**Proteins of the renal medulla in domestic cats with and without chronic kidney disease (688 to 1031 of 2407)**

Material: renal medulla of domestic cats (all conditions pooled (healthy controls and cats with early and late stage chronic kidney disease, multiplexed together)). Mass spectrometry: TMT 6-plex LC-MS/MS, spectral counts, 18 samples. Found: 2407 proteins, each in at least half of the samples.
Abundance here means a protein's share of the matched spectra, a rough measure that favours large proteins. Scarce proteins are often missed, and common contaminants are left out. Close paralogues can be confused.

rank	gene_name	name	amount (ppm)	detected_in
688	CISD1	CDGSH iron-sulfur domain-containing protein 2	400	18/18
689	LIMA1	LIM zinc-binding domain-containing protein	400	18/18
690	PPM1F	PPM-type phosphatase domain-containing protein	400	18/18
691	PAFAH1B1	Platelet-activating factor acetylhydrolase IB subunit beta	400	18/18
692	BPNT1	3'(2'),5'-bisphosphate nucleotidase 1	400	18/18
693	GSTO1	Glutathione-dependent dehydroascorbate reductase	400	18/18
694	USO1	General vesicular transport factor p115	400	18/18
695	RPS7	Small ribosomal subunit protein eS7	400	18/18
696	HYI	Hydroxypyruvate isomerase (putative)	400	18/18
697	PPP1R7	Protein phosphatase 1 regulatory subunit 7	400	18/18
698	PSMC6	AAA+ ATPase domain-containing protein	400	18/18
699	DHX15	RNA helicase	400	18/18
700	DES	Desmin	400	18/18
701	NQO2	N-ribosyldihydronicotinamide:quinone dehydrogenase 2	400	18/18
702	GFPT1	glutamine--fructose-6-phosphate transaminase (isomerizing)	400	18/18
703	HSPA4L	Heat shock protein family A (Hsp70) member 4 like	400	18/18
704	WWC1	Arginine--tRNA ligase, cytoplasmic	400	18/18
705	SLC25A11	Solute carrier family 25 member 11	400	18/18
706	EFEMP1	EGF-like domain-containing protein	400	18/18
707	PIGR	Polymeric immunoglobulin receptor	400	18/18
708	XYLB	Xylulose kinase	390	18/18
709	HOGA1	4-hydroxy-2-oxoglutarate aldolase, mitochondrial	390	18/18
710	CSRP2	Cysteine and glycine-rich protein 2	390	18/18
711	RPL12	Large ribosomal subunit protein uL11	390	18/18
712	ADD3	Class II aldolase/adducin N-terminal domain-containing protein	390	18/18
713	SOD2	Superoxide dismutase	390	18/18
714	SAMM50	POTRA domain-containing protein	390	18/18
715	SPON1	Spondin-1	390	18/18
716	CORO1B	Coronin	390	18/18
717	KMO	Kynurenine 3-monooxygenase	390	17/18
718	UPF1	Upf1 domain-containing protein	390	17/18
719	DIAPH1	Diaphanous related formin 1	390	18/18
720	SUCLG1	Succinate--CoA ligase	390	18/18
721	VAT1	Enoyl reductase (ER) domain-containing protein	390	18/18
722	AGT	Angiotensinogen	390	18/18
723	A0ABI7YWJ1	ES1 protein homolog, mitochondrial	390	18/18
724	MTAP	S-methyl-5'-thioadenosine phosphorylase	390	18/18
725	DCN	Decorin	390	18/18
726	GSPT1	Tr-type G domain-containing protein	380	18/18
727	HARS1	Histidine--tRNA ligase, cytoplasmic	380	18/18
728	CAPZA2	F-actin-capping protein subunit alpha-2	380	18/18
729	RTRAF	RNA transcription, translation and transport factor protein	380	18/18
730	ECHDC2	Enoyl-CoA hydratase domain containing 2	380	18/18
731	HNRNPD	RRM domain-containing protein	380	18/18
732	CRYL1	Crystallin lambda 1	380	18/18
733	AK4	Adenylate kinase 4	380	18/18
734	PSMD5	26S proteasome non-ATPase regulatory subunit 5	380	18/18
735	TRAP1	Histidine kinase/HSP90-like ATPase domain-containing protein	380	18/18
736	NIPSNAP3B	NIPSNAP domain-containing protein	380	18/18
737	GSTP1	glutathione transferase	380	18/18
738	SEPTIN9	Septin-type G domain-containing protein	380	18/18
739	SFXN1	Sideroflexin-1	380	18/18
740	GPX1	Glutathione peroxidase	380	18/18
741	LOC101090225	Eukaryotic translation initiation factor 3 subunit C	380	18/18
742	GPX3	Glutathione peroxidase	380	17/18
743	CRYAB	Alpha-crystallin B chain	380	18/18
744	KRT8	Keratin, type II cytoskeletal 8	380	18/18
745	NDUFA6	NADH dehydrogenase [ubiquinone] 1 alpha subcomplex subunit 6	380	18/18
746	ILK	Scaffold protein ILK	380	18/18
747	PFKP	ATP-dependent 6-phosphofructokinase	380	18/18
748	GPT2	alanine transaminase	380	18/18
749	RAB18	Ras-related protein Rab-18	380	18/18
750	UBA2	SUMO-activating enzyme subunit 2	380	18/18
751	BCAT1	Branched-chain-amino-acid aminotransferase	380	18/18
752	PDXK	Pyridoxal kinase	380	18/18
753	HNRNPF	RRM domain-containing protein	370	18/18
754	BPHL	AB hydrolase-1 domain-containing protein	370	18/18
755	VDAC3	Non-selective voltage-gated ion channel VDAC3	370	18/18
756	LOC101086557	Sulfotransferase	370	17/18
757	SLC25A12	EF-hand domain-containing protein	370	18/18
758	MT-CO2	Cytochrome c oxidase subunit 2	370	18/18
759	TPM4	Tropomyosin 4	370	18/18
760	PMPCB	Mitochondrial-processing peptidase subunit beta	370	18/18
761	SLC4A1	Anion exchange protein	370	18/18
762	SNRNP200	U5 small nuclear ribonucleoprotein 200 kDa helicase	370	18/18
763	CYP27A1	Cytochrome P450 family 27 subfamily A member 1	370	18/18
764	ATP5PF	ATP synthase peripheral stalk subunit F6, mitochondrial	370	18/18
765	OXSM	3-oxoacyl-[acyl-carrier-protein] synthase, mitochondrial	370	18/18
766	ATP2A2	Sarcoplasmic/endoplasmic reticulum calcium ATPase 2	370	18/18
767	RSU1	Disease resistance R13L4/SHOC-2-like LRR domain-containing protein	370	18/18
768	GLRX3	Thioredoxin domain-containing protein	370	18/18
769	APEX1	DNA-(apurinic or apyrimidinic site) endonuclease	370	18/18
770	TNC	Tenascin C	370	18/18
771	TGFBI	Transforming growth factor-beta-induced protein ig-h3	370	18/18
772	LOC101092274	Acyl-CoA thioesterase 2	360	18/18
773	TPRG1L	Actin related protein 2/3 complex subunit 4	360	18/18
774	CAVIN2	Caveolae associated protein 2	360	18/18
775	EPB41L2	FERM domain-containing protein	360	18/18
776	FHL2	LIM zinc-binding domain-containing protein	360	18/18
777	MRC1	Mannose receptor C-type 1	360	18/18
778	GET3	ArsA/GET3 Anion-transporting ATPase-like domain-containing protein	360	18/18
779	USP9X	ubiquitinyl hydrolase 1	360	18/18
780	TRIM28	Tripartite motif containing 28	360	18/18
781	A0ABI7XSF2	Sulfurtransferase	360	18/18
782	F13A1	Transglutaminase-like domain-containing protein	360	18/18
783	LRRC59	Leucine rich repeat containing 59	360	18/18
784	G6PD	Glucose-6-phosphate 1-dehydrogenase	360	18/18
785	VAPB	MSP domain-containing protein	360	18/18
786	LMAN1	L-type lectin-like domain-containing protein	360	18/18
787	NDUFB9	NADH dehydrogenase [ubiquinone] 1 beta subcomplex subunit 9	360	18/18
788	TUBB	Tubulin beta chain	360	18/18
789	A0ABI7Y2M1	60S ribosomal protein L6	360	18/18
790	SERBP1	Hyaluronan/mRNA-binding protein domain-containing protein	360	18/18
791	RPS8	40S ribosomal protein S8	350	18/18
792	MRPL12	Large ribosomal subunit protein bL12 oligomerization domain-containing protein	350	18/18
793	EPCAM	Epithelial cell adhesion molecule	350	18/18
794	CBS	Cystathionine beta-synthase	350	17/18
795	A0ABI7ZWF6	GTP-binding nuclear protein Ran	350	18/18
796	GCN1	TOG domain-containing protein	350	18/18
797	SNX6	PX domain-containing protein	350	18/18
798	SAA	Serum amyloid A protein	350	18/18
799	PGM3	Phosphoacetylglucosamine mutase	350	18/18
800	HEBP1	Heme-binding protein 1	350	18/18
801	PRKACA	cAMP-dependent protein kinase catalytic subunit alpha	350	18/18
802	MGST3	Microsomal glutathione S-transferase 3	350	18/18
803	NAPA	NSF attachment protein alpha	350	18/18
804	BCAP31	B-cell receptor-associated protein	350	18/18
805	S100A11	Protein S100	350	18/18
806	IARS1	isoleucine--tRNA ligase	350	17/18
807	SF3A1	Splicing factor 3a subunit 1	350	18/18
808	SPTA1	Spectrin alpha, erythrocytic 1	350	18/18
809	LMCD1	LIM and cysteine rich domains 1	340	18/18
810	F9	Coagulation factor IX	340	18/18
811	H3-3B	Histone H3	340	18/18
812	FKBP3	peptidylprolyl isomerase	340	18/18
813	TPR	Nucleoprotein TPR	340	18/18
814	PMM2	Phosphomannomutase	340	18/18
815	LAD1	Ladinin 1	340	18/18
816	JPT2	Small ribosomal subunit protein eS19	340	18/18
817	A0ABI7ZZG6	Isochorismatase domain containing 2	340	18/18
818	SMS	PABS domain-containing protein	340	17/18
819	RPS16	Small ribosomal subunit protein uS9	340	18/18
820	GUSB	Beta-glucuronidase	340	18/18
821	ATL3	GB1/RHD3-type G domain-containing protein	340	18/18
822	API5	Apoptosis inhibitor 5	340	18/18
823	RPS6KA1	Ribosomal protein S6 kinase	340	16/18
824	EIF4G1	Eukaryotic translation initiation factor 4 gamma 1	340	17/18
825	CLINT1	ENTH domain-containing protein	340	18/18
826	AGPAT5	Phospholipid/glycerol acyltransferase domain-containing protein	340	18/18
827	IGFBP7	Insulin like growth factor binding protein 7	340	18/18
828	FBP2	Fructose-1,6-bisphosphatase isozyme 2	340	18/18
829	RAB2B	RAB2B, member RAS oncogene family	340	18/18
830	RBP4	Retinol binding protein 4	330	18/18
831	PPP2CA	Serine/threonine-protein phosphatase	330	18/18
832	PYCARD	PYD and CARD domain containing	330	18/18
833	UPP1	Uridine phosphorylase 1	330	18/18
834	A0ABI7ZTP1	MICOS complex subunit MIC13	330	18/18
835	CNN1	Calponin	330	18/18
836	P3H1	Dipeptidyl aminopeptidase III	330	18/18
837	HSD11B1	11-beta-hydroxysteroid dehydrogenase 1	330	18/18
838	RPS17	Small ribosomal subunit protein eS17	330	18/18
839	ECPAS	Ecm29 proteasome adaptor and scaffold	330	18/18
840	C6	Complement component C6	330	18/18
841	LAMP2	Lysosome-associated membrane glycoprotein 2	330	18/18
842	PRKCSH	Glucosidase 2 subunit beta	330	18/18
843	AP1B1	AP complex subunit beta	330	18/18
844	A0ABI8AAP9	Galectin	330	18/18
845	TPD52	Tumor protein D52	330	18/18
846	FARP1	FERM, ARHGEF and pleckstrin domain-containing protein 1	320	18/18
847	FLII	FLII actin remodeling protein	320	18/18
848	RCN1	EF-hand domain-containing protein	320	18/18
849	COL1A1	Collagen type I alpha 1 chain	320	18/18
850	FETUB	Cystatin fetuin-B-type domain-containing protein	320	18/18
851	A0ABI7X6U1	Drebrin like	320	18/18
852	TJP1	Tight junction protein 1	320	18/18
853	CBR4	3-ketoacyl-[acyl-carrier-protein] reductase beta subunit	320	18/18
854	MAN2B1	Lysosomal alpha-mannosidase	320	18/18
855	GLO1	Lactoylglutathione lyase	320	18/18
856	DYSF	C2 domain-containing protein	320	18/18
857	SNX3	Sorting nexin-3	320	18/18
858	GPHN	MoaB/Mog domain-containing protein	320	18/18
859	MTARC2	MOSC domain-containing protein	320	18/18
860	PTGES3	Prostaglandin E synthase 3	320	18/18
861	TNPO1	Importin N-terminal domain-containing protein	320	18/18
862	SH3BGRL3	SH3 domain-binding glutamic acid-rich-like protein 3	320	18/18
863	RPS11	Small ribosomal subunit protein uS17	320	18/18
864	UBA7	Sema domain-containing protein	320	18/18
865	A0ABI8ASA5	NADH dehydrogenase [ubiquinone] 1 alpha subcomplex subunit 7	310	18/18
866	CSDE1	Cold shock domain containing E1	310	18/18
867	EIF4A1	RNA helicase	310	18/18
868	H1-10	H15 domain-containing protein	310	18/18
869	TMED10	GOLD domain-containing protein	310	18/18
870	BDH2	Dehydrogenase/reductase SDR family member 6	310	18/18
871	TTLL12	Tubulin--tyrosine ligase-like protein 12 SET-like domain-containing protein	310	18/18
872	LIMS1	LIM and senescent cell antigen-like-containing domain protein	310	18/18
873	PITRM1	Pitrilysin metalloproteinase 1	310	18/18
874	ARL8B	ADP-ribosylation factor-like protein 8B	310	18/18
875	GMDS	GDP-mannose 4,6-dehydratase	310	18/18
876	RTN4	Reticulon	310	18/18
877	PSME2	Proteasome activator complex subunit 2	310	18/18
878	FIS1	Fission, mitochondrial 1	310	18/18
879	MAT2A	S-adenosylmethionine synthase	310	18/18
880	A0ABI8AAE0	AIG1-type G domain-containing protein	310	18/18
881	GPT	alanine transaminase	310	18/18
882	PNPT1	polyribonucleotide nucleotidyltransferase	310	17/18
883	HSD11B2	11-beta-hydroxysteroid dehydrogenase type 2	310	18/18
884	CYFIP1	Cytoplasmic FMR1-interacting protein	310	17/18
885	AGPS	Alkylglycerone-phosphate synthase	310	16/18
886	RPS5	Small ribosomal subunit protein uS7	310	18/18
887	PSMD12	PCI domain-containing protein	300	16/18
888	PODXL	Podocalyxin	300	18/18
889	STAT3	Signal transducer and activator of transcription	300	18/18
890	GSTA4	glutathione transferase	300	18/18
891	VCAN	Versican core protein	300	18/18
892	A0ABI7YBU0	Glycine--tRNA ligase	300	18/18
893	SF3B3	Splicing factor 3B subunit 3	300	18/18
894	A0ABI7XZQ9	Tim10-like domain-containing protein	300	18/18
895	HEXB	Beta-hexosaminidase subunit beta	300	18/18
896	ITGAV	Integrin subunit alpha V	300	17/18
897	P4HA1	Prolyl 4-hydroxylase subunit alpha-1	300	18/18
898	EIF4A3	RNA helicase	300	18/18
899	LANCL1	Glutathione S-transferase LANCL1	300	18/18
900	SYNPO2	PDZ domain-containing protein	300	18/18
901	KHDRBS1	K Homology domain-containing protein	300	18/18
902	DSTN	ADF-H domain-containing protein	300	18/18
903	SNX5	Sorting nexin 5	300	17/18
904	NDUFV2	NADH dehydrogenase [ubiquinone] flavoprotein 2, mitochondrial	300	18/18
905	SBDS	Ribosome maturation protein SBDS	300	18/18
906	KYNU	Kynureninase	300	18/18
907	PRXL2A	Peroxiredoxin-like 2A	300	18/18
908	NHERF2	NHERF family PDZ scaffold protein 2	300	18/18
909	A0ABI7X0R5	Anaphylatoxin-like domain-containing protein	300	18/18
910	CPNE1	C2 domain-containing protein	300	18/18
911	SAFB	Scaffold attachment factor B	300	18/18
912	PPP1R12A	Protein phosphatase 1 regulatory subunit	300	18/18
913	MAPT	Microtubule-associated protein	300	17/18
914	TARS1	threonine--tRNA ligase	300	18/18
915	GLG1	Golgi apparatus protein 1	300	18/18
916	AGRN	Agrin	300	18/18
917	C8A	MACPF domain-containing protein	290	18/18
918	ATP5MF	ATP synthase F(0) complex subunit f, mitochondrial	290	18/18
919	EIF3B	Eukaryotic translation initiation factor 3 subunit B	290	18/18
920	DLG1	Disks large homolog 1	290	18/18
921	KCTD12	BTB domain-containing protein	290	18/18
922	A0ABI7Y459	Carbonyl reductase	290	18/18
923	CMBL	Carboxymethylenebutenolidase homolog	290	18/18
924	PSMD3	PCI domain-containing protein	290	17/18
925	RPLP2	Large ribosomal subunit protein P2	290	18/18
926	A0A291NH05	Ig kappa chain	290	18/18
927	VAPA	Vesicle-associated membrane protein-associated protein A	290	18/18
928	SEC31A	Protein transport protein Sec31A	290	18/18
929	RPS27A	Ubiquitin-ribosomal protein eS31 fusion protein	290	18/18
930	OGDHL	oxoglutarate dehydrogenase (succinyl-transferring)	290	17/18
931	ACSS3	Acyl-CoA synthetase short-chain family member 3, mitochondrial	290	18/18
932	CCAR2	DBC1/CARP1 catalytically inactive NUDIX hydrolase domain-containing protein	290	18/18
933	AP3B1	AP-3 complex subunit beta	280	18/18
934	AFMID	BD-FAE-like domain-containing protein	280	17/18
935	CLEC3B	C-type lectin domain family 3 member B	280	18/18
936	ITGA6	Integrin subunit alpha 6	280	17/18
937	VPS4B	vesicle-fusing ATPase	280	18/18
938	SEC22B	Vesicle-trafficking protein SEC22b	280	18/18
939	ERAP1	Aminopeptidase	280	18/18
940	CRP	Pentraxin family member	280	18/18
941	GRHPR	Glyoxylate and hydroxypyruvate reductase	280	18/18
942	NSF	Vesicle-fusing ATPase	280	18/18
943	RAD23B	UV excision repair protein RAD23	280	17/18
944	ADD1	Class II aldolase/adducin N-terminal domain-containing protein	280	18/18
945	PHYH	phytanoyl-CoA dioxygenase	280	18/18
946	CDH1	Cadherin-1	280	18/18
947	STXBP2	Syntaxin binding protein 2	280	18/18
948	SNX1	Sorting nexin-1	280	18/18
949	BLMH	Bleomycin hydrolase	280	18/18
950	ELOB	Elongin B	280	18/18
951	KGD4	Alpha-ketoglutarate dehydrogenase subunit 4	280	18/18
952	USP14	Ubiquitin carboxyl-terminal hydrolase	280	18/18
953	EPPK1	Epiplakin 1	280	18/18
954	ABCD3	ATP binding cassette subfamily D member 3	280	17/18
955	DDX6	RNA helicase	280	18/18
956	CSK	Tyrosine-protein kinase	280	18/18
957	A0ABI8A1S3	CDGSH iron-sulfur domain-containing protein 2	280	18/18
958	LHPP	Phospholysine phosphohistidine inorganic pyrophosphate phosphatase	280	18/18
959	SULT1C4	Sulfotransferase	280	18/18
960	PRPF19	Pre-mRNA-processing factor 19	280	18/18
961	RAI14	Retinoic acid induced 14	280	18/18
962	ADSS2	Adenylosuccinate synthetase isozyme 2	280	18/18
963	NIPSNAP1	NIPSNAP domain-containing protein	280	18/18
964	CASK	Calcium/calmodulin dependent serine protein kinase	280	18/18
965	A0A291NGY3	IgH variable region	270	18/18
966	GPX4	Glutathione peroxidase	270	18/18
967	STRAP	Serine-threonine kinase receptor-associated protein	270	18/18
968	RALA	Small monomeric GTPase	270	18/18
969	CD2AP	CD2 associated protein	270	18/18
970	LOC101085428	Sushi domain-containing protein	270	18/18
971	NDUFB10	NADH dehydrogenase [ubiquinone] 1 beta subcomplex subunit 10	270	18/18
972	PDGFRB	Platelet-derived growth factor receptor beta	270	18/18
973	DHRS7	Dehydrogenase/reductase 7	270	17/18
974	ALDH16A1	Aldehyde dehydrogenase domain-containing protein	270	18/18
975	NUTF2	NTF2-related export protein	270	18/18
976	RPL34	Large ribosomal subunit protein eL34	270	18/18
977	SNCA	Alpha-synuclein	270	18/18
978	ECHDC3	Enoyl-CoA hydratase domain-containing protein 3, mitochondrial	270	18/18
979	GPS1	PCI domain-containing protein	270	18/18
980	MTCH2	Mitochondrial carrier 2	270	17/18
981	NDUFA5	NADH dehydrogenase [ubiquinone] 1 alpha subcomplex subunit 5	270	18/18
982	A0A291NH33	IgG lambda chain constant region	270	18/18
983	LGALS2	Galectin	270	18/18
984	PCMT1	Protein-L-isoaspartate(D-aspartate) O-methyltransferase	270	18/18
985	BHMT	Betaine--homocysteine S-methyltransferase 1	270	15/18
986	PRDX4	thioredoxin-dependent peroxiredoxin	270	18/18
987	A0ABI7ZZ18	Basic leucine zipper and W2 domains 1	270	18/18
988	ME1	Malic enzyme	270	16/18
989	PMPCA	Alpha-MPP	270	18/18
990	PCBP2	K Homology domain-containing protein	270	18/18
991	TXNRD2	thioredoxin-disulfide reductase (NADPH)	270	18/18
992	SLC4A4	Anion exchange protein	270	17/18
993	ITGA1	VWFA domain-containing protein	270	18/18
994	A0ABI8AI28	HTH cro/C1-type domain-containing protein	270	18/18
995	Feca-DRA	MHC class II antigen alpha chain	260	18/18
996	UBQLN1	Ubiquitin-like domain-containing protein	260	18/18
997	OGN	Mimecan	260	18/18
998	A0ABI7ZT71	ATPase inhibitor, mitochondrial	260	18/18
999	ARL6IP5	PRA1 family protein	260	18/18
1000	PTER	N-acetyltaurine hydrolase	260	18/18
1001	PSMB4	Proteasome subunit beta	260	18/18
1002	TIMM44	Mitochondrial import inner membrane translocase subunit TIM44	260	18/18
1003	XPO1	Importin N-terminal domain-containing protein	260	18/18
1004	HIP1	Huntingtin interacting protein 1	260	18/18
1005	NUDT13	NAD(+) diphosphatase	260	18/18
1006	LAMC1	Laminin subunit gamma 1	260	18/18
1007	RMDN3	Regulator of microtubule dynamics protein 3	260	16/18
1008	TMEM43	Transmembrane protein 43	260	18/18
1009	FUS	FUS RNA binding protein	260	18/18
1010	KHK	Carbohydrate kinase PfkB domain-containing protein	260	16/18
1011	ARL3	ARF like GTPase 3	260	18/18
1012	BST1	ADP-ribosyl cyclase/cyclic ADP-ribose hydrolase	260	18/18
1013	COMT	catechol O-methyltransferase	260	18/18
1014	VPS29	Vacuolar protein sorting-associated protein 29	260	18/18
1015	UBA6	Ubiquitin-activating enzyme E1 C-terminal domain-containing protein	260	18/18
1016	NDUFA8	NADH dehydrogenase [ubiquinone] 1 alpha subcomplex subunit 8	260	18/18
1017	PIPOX	FAD dependent oxidoreductase domain-containing protein	260	15/18
1018	COPS6	COP9 signalosome complex subunit 6	260	18/18
1019	A0ABI7YUK7	Histone H4	260	18/18
1020	A0ABI7XI82	Prealbumin-like fold domain-containing protein	260	18/18
1021	TPD52L2	TPD52 like 2	250	18/18
1022	ENG	Endoglin	250	18/18
1023	RPL23	Large ribosomal subunit protein uL14	250	18/18
1024	EIF5	Eukaryotic translation initiation factor 5	250	18/18
1025	VPS26A	VPS26, retromer complex component A	250	18/18
1026	BDH1	D-beta-hydroxybutyrate dehydrogenase, mitochondrial	250	18/18
1027	NPC2	NPC intracellular cholesterol transporter 2	250	18/18
1028	LRRC57	Leucine rich repeat containing 57	250	18/18
1029	CAB39	Calcium binding protein 39	250	18/18
1030	RBM14	RRM domain-containing protein	250	18/18
1031	ENOSF1	L-fuconate dehydratase	250	18/18